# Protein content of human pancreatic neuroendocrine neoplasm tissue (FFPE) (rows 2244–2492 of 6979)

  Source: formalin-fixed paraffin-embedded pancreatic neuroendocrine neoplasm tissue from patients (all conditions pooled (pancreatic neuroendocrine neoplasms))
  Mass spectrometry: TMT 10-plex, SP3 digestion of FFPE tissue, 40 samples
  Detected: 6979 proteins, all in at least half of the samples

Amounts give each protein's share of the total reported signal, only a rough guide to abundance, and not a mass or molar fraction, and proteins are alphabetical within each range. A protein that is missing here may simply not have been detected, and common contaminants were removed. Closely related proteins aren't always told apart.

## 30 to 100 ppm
  AAK1, AP2-associated protein kinase 1
  ABCF2, ATP-binding cassette sub-family F member 2
  ABCF3, ATP-binding cassette sub-family F member 3
  ABHD12, Lysophosphatidylserine lipase ABHD12
  ACAT2, Acetyl-CoA acetyltransferase, cytosolic
  ACYP2, Acylphosphatase-2
  AFM, Afamin
  AGO1, Protein argonaute-1
  AGPS, Alkyldihydroxyacetonephosphate synthase, peroxisomal
  AGR2, Anterior gradient protein 2 homolog
  AK4, Adenylate kinase 4, mitochondrial
  AKAP8L, A-kinase anchor protein 8-like
  ALDH1L2, Mitochondrial 10-formyltetrahydrofolate dehydrogenase
  ANG, Angiogenin
  ANK1, Ankyrin-1
  AP1G2, AP-1 complex subunit gamma-like 2
  AP3B2, AP-3 complex subunit beta-2
  APOO, MICOS complex subunit MIC26
  APP, Amyloid-beta precursor protein
  AQR, RNA helicase aquarius
  ARFGEF1, Brefeldin A-inhibited guanine nucleotide-exchange protein 1
  ARL6IP5, PRA1 family protein 3
  ARMCX1, Armadillo repeat-containing X-linked protein 1
  ASH2L, Set1/Ash2 histone methyltransferase complex subunit ASH2
  ASPSCR1, Tether containing UBX domain for GLUT4
  ATP5ME, ATP synthase F(0) complex subunit e, mitochondrial
  BAG5, BAG family molecular chaperone regulator 5
  BAX, Apoptosis regulator BAX
  BCAR1, Breast cancer anti-estrogen resistance protein 1
  BCS1L, Mitochondrial chaperone BCS1
  BRD4, Bromodomain-containing protein 4
  C7, Complement component C7
  CCDC22, Coiled-coil domain-containing protein 22
  CCDC6, Coiled-coil domain-containing protein 6
  CCDC86, Coiled-coil domain-containing protein 86
  CCDC91, Coiled-coil domain-containing protein 91
  CD59, CD59 glycoprotein
  CDH13, Cadherin-13
  CEP290, Centrosomal protein of 290 kDa
  CETN2, Centrin-2
  CHERP, Calcium homeostasis endoplasmic reticulum protein
  CHMP1A, Charged multivesicular body protein 1a
  CHMP5, Charged multivesicular body protein 5
  CLASP2, CLIP-associating protein 2
  CLPP, ATP-dependent Clp protease proteolytic subunit, mitochondrial
  CLPX, ATP-dependent clpX-like chaperone, mitochondrial
  CLYBL, Citramalyl-CoA lyase, mitochondrial
  CMTR1, Cap-specific mRNA (nucleoside-2'-O-)-methyltransferase 1
  COASY, Bifunctional coenzyme A synthase
  COG8, Conserved oligomeric Golgi complex subunit 8
  COPS5, COP9 signalosome complex subunit 5
  CPPED1, Serine/threonine-protein phosphatase CPPED1
  CRYM, Ketimine reductase mu-crystallin
  CSRP2, Cysteine and glycine-rich protein 2
  CSTF1, Cleavage stimulation factor subunit 1
  CSTF3, Cleavage stimulation factor subunit 3
  CYC1, Cytochrome c1, heme protein, mitochondrial
  DHX36, ATP-dependent DNA/RNA helicase DHX36
  DMD, Dystrophin
  DNAJC11, DnaJ homolog subfamily C member 11
  DNAJC5, DnaJ homolog subfamily C member 5
  DNPEP, Aspartyl aminopeptidase
  DPEP1, Dipeptidase 1
  DPM1, Dolichol-phosphate mannosyltransferase subunit 1
  DPP9, Dipeptidyl peptidase 9
  DRG1, Developmentally-regulated GTP-binding protein 1
  DYNLL2, Dynein light chain 2, cytoplasmic
  EBNA1BP2, Probable rRNA-processing protein EBP2
  EEFSEC, Selenocysteine-specific elongation factor
  EIF2AK2, Interferon-induced, double-stranded RNA-activated protein kinase
  EIF3F, Eukaryotic translation initiation factor 3 subunit F
  ELOA, Elongin-A
  ENPP2, Autotaxin
  EPPK1, Epiplakin
  EPS15, Epidermal growth factor receptor substrate 15
  EPX, Eosinophil peroxidase
  ERGIC1, Endoplasmic reticulum-Golgi intermediate compartment protein 1
  EXOSC10, Exosome complex component 10
  F11R, Junctional adhesion molecule A
  FAH, Fumarylacetoacetase
  FAM114A1, Protein NOXP20
  FGL2, Fibroleukin
  FIP1L1, Pre-mRNA 3'-end-processing factor FIP1
  FNBP1L, Formin-binding protein 1-like
  GALK1, Galactokinase
  GAST, Gastrin
  GBA1, Lysosomal acid glucosylceramidase
  GDA, Guanine deaminase
  GET3, ATPase GET3
  GHDC, GH3 domain-containing protein
  GMFB, Glia maturation factor beta
  GNA13, Guanine nucleotide-binding protein subunit alpha-13
  GNE, Bifunctional UDP-N-acetylglucosamine 2-epimerase/N-acetylmannosamine kinase
  GOLIM4, Golgi integral membrane protein 4
  GPATCH8, G patch domain-containing protein 8
  GRSF1, G-rich sequence factor 1
  H6PD, GDH/6PGL endoplasmic bifunctional protein
  HEXIM1, Protein HEXIM1
  HMOX2, Heme oxygenase 2
  HNRNPCL1, Heterogeneous nuclear ribonucleoprotein C-like 1
  HOOK3, Protein Hook homolog 3
  HSD17B12, Very-long-chain 3-oxoacyl-CoA reductase
  IGFBP2, Insulin-like growth factor-binding protein 2
  IQSEC1, IQ motif and SEC7 domain-containing protein 1
  IRF2BP2, Interferon regulatory factor 2-binding protein 2
  ISCU, Iron-sulfur cluster assembly enzyme ISCU
  ITGA2, Integrin alpha-2
  ITGA3, Integrin alpha-3
  ITIH3, Inter-alpha-trypsin inhibitor heavy chain H3
  ITSN2, Intersectin-2
  KDM3B, Lysine-specific demethylase 3B
  LARP7, La-related protein 7
  LARS2, Leucine--tRNA ligase, mitochondrial
  LGMN, Legumain
  LSM14A, Protein LSM14 homolog A
  LSS, Lanosterol synthase
  MAP2K2, Dual specificity mitogen-activated protein kinase kinase 2
  MDC1, Mediator of DNA damage checkpoint protein 1
  MFAP2, Microfibrillar-associated protein 2
  MGMT, Methylated-DNA--protein-cysteine methyltransferase
  MICAL1, [F-actin]-monooxygenase MICAL1
  MRI1, Methylthioribose-1-phosphate isomerase
  MRPL1, Large ribosomal subunit protein uL1m
  MRPL12, Large ribosomal subunit protein bL12m
  MRPL53, Large ribosomal subunit protein mL53
  MRPS26, Small ribosomal subunit protein mS26
  MRPS28, Small ribosomal subunit protein bS1m
  MRPS30, Large ribosomal subunit protein mL65
  MRPS31, Small ribosomal subunit protein mS31
  MRPS9, Small ribosomal subunit protein uS9m
  MTA1, Metastasis-associated protein MTA1
  MTHFS, 5-formyltetrahydrofolate cyclo-ligase
  MTX1, Metaxin-1
  MUC13, Mucin-13
  NAA50, N-alpha-acetyltransferase 50
  NAE1, NEDD8-activating enzyme E1 regulatory subunit
  NAT10, RNA cytidine acetyltransferase
  NDUFA7, NADH dehydrogenase [ubiquinone] 1 alpha subcomplex subunit 7
  NECAP1, Adaptin ear-binding coat-associated protein 1
  NHP2, H/ACA ribonucleoprotein complex subunit 2
  NIPBL, Nipped-B-like protein
  NME3, Nucleoside diphosphate kinase 3
  NRAS, GTPase NRas
  OLFML1, Olfactomedin-like protein 1
  OLFML3, Olfactomedin-like protein 3
  OS9, Protein OS-9
  OSBPL8, Oxysterol-binding protein-related protein 8
  OSGEP, tRNA N6-adenosine threonylcarbamoyltransferase
  OTUB1, Ubiquitin thioesterase OTUB1
  P3H1, Prolyl 3-hydroxylase 1
  PANK4, 4'-phosphopantetheine phosphatase
  PAPOLA, Poly(A) polymerase alpha
  PAXX, Protein PAXX
  PCDH1, Protocadherin-1
  PCNP, PEST proteolytic signal-containing nuclear protein
  PDLIM2, PDZ and LIM domain protein 2
  PHIP, PH-interacting protein
  PITHD1, PITH domain-containing protein 1
  PLBD2, Putative phospholipase B-like 2
  PLOD1, Procollagen-lysine,2-oxoglutarate 5-dioxygenase 1
  PLP2, Proteolipid protein 2
  POFUT2, GDP-fucose protein O-fucosyltransferase 2
  POLDIP2, Polymerase delta-interacting protein 2
  PPID, Peptidyl-prolyl cis-trans isomerase D
  PPIH, Peptidyl-prolyl cis-trans isomerase H
  PPP1R8, Nuclear inhibitor of protein phosphatase 1
  PPP2R5D, Serine/threonine-protein phosphatase 2A 56 kDa regulatory subunit delta isoform
  PPP6C, Serine/threonine-protein phosphatase 6 catalytic subunit
  PRKRA, Interferon-inducible double-stranded RNA-dependent protein kinase activator A
  PRPS2, Ribose-phosphate pyrophosphokinase 2
  PRPSAP1, Phosphoribosyl pyrophosphate synthase-associated protein 1
  PSMB10, Proteasome subunit beta type-10
  PSME3, Proteasome activator complex subunit 3
  PTK7, Inactive tyrosine-protein kinase 7
  RAB11FIP1, Rab11 family-interacting protein 1
  RAVER1, Ribonucleoprotein PTB-binding 1
  RBM8A, RNA-binding protein 8A
  RIOX1, Ribosomal oxygenase 1
  RMDN3, Regulator of microtubule dynamics protein 3
  RPAP3, RNA polymerase II-associated protein 3
  RPL36, Large ribosomal subunit protein eL36
  RPL38, Large ribosomal subunit protein eL38
  RPS6KC1, Ribosomal protein S6 kinase delta-1
  RTF2, Replication termination factor 2
  RUFY3, Protein RUFY3
  S100A10, Protein S100-A10
  SBF1, Myotubularin-related protein 5
  SCAF11, Protein SCAF11
  SEC62, Translocation protein SEC62
  SEPTIN5, Septin-5
  SF3B4, Splicing factor 3B subunit 4
  SFXN3, Sideroflexin-3
  SIAE, Sialate O-acetylesterase
  SIPA1L3, Signal-induced proliferation-associated 1-like protein 3
  SLC12A7, Solute carrier family 12 member 7
  SLC25A22, Mitochondrial glutamate carrier 1
  SMARCC1, SWI/SNF complex subunit SMARCC1
  SMC2, Structural maintenance of chromosomes protein 2
  SNRNP40, U5 small nuclear ribonucleoprotein 40 kDa protein
  SNRPGP15, Putative small nuclear ribonucleoprotein G-like protein 15
  SNX5, Sorting nexin-5
  SPART, Spartin
  SPCS3, Signal peptidase complex subunit 3
  SRPK2, SRSF protein kinase 2
  STAT6, Signal transducer and activator of transcription 6
  STK10, Serine/threonine-protein kinase 10
  STK24, Serine/threonine-protein kinase 24
  STX7, Syntaxin-7
  SURF1, Surfeit locus protein 1
  SYNJ1, Synaptojanin-1
  SYTL1, Synaptotagmin-like protein 1
  TAX1BP3, Tax1-binding protein 3
  TBL3, Transducin beta-like protein 3
  TGFB1I1, Transforming growth factor beta-1-induced transcript 1 protein
  THOC3, THO complex subunit 3
  TIMM10, Mitochondrial import inner membrane translocase subunit Tim10
  TMOD2, Tropomodulin-2
  TMX4, Thioredoxin-related transmembrane protein 4
  TOMM34, Mitochondrial import receptor subunit TOM34
  TOMM5, Mitochondrial import receptor subunit TOM5 homolog
  TPPP, Tubulin polymerization-promoting protein
  TRIOBP, TRIO and F-actin-binding protein
  TRIR, Telomerase RNA component interacting RNase
  TRMT10C, tRNA methyltransferase 10 homolog C
  TRMT112, Multifunctional methyltransferase subunit TRM112-like protein
  TRMT61B, tRNA (adenine(58)-N(1))-methyltransferase, mitochondrial
  TSFM, Elongation factor Ts, mitochondrial
  TSTD1, Thiosulfate:glutathione sulfurtransferase
  TUBB3, Tubulin beta-3 chain
  UBA3, NEDD8-activating enzyme E1 catalytic subunit
  UBE2D2, Ubiquitin-conjugating enzyme E2 D2
  UBE2L3, Ubiquitin-conjugating enzyme E2 L3
  UBE2V2, Ubiquitin-conjugating enzyme E2 variant 2
  UBL4A, Ubiquitin-like protein 4A
  UBQLN2, Ubiquilin-2
  UCKL1, Uridine-cytidine kinase-like 1
  UFD1, Ubiquitin recognition factor in ER-associated degradation protein 1
  USP24, Ubiquitin carboxyl-terminal hydrolase 24
  VAV2, Guanine nucleotide exchange factor VAV2
  VMAC, Vimentin-type intermediate filament-associated coiled-coil protein
  VPS26A, Vacuolar protein sorting-associated protein 26A
  VPS26B, Vacuolar protein sorting-associated protein 26B
  WNT4, Protein Wnt-4
  XRCC1, DNA repair protein XRCC1
  ZCCHC8, Zinc finger CCHC domain-containing protein 8
  ZKSCAN1, Zinc finger protein with KRAB and SCAN domains 1
  ZNF207, BUB3-interacting and GLEBS motif-containing protein ZNF207
  ZSCAN18, Zinc finger and SCAN domain-containing protein 18
  ZW10, Centromere/kinetochore protein zw10 homolog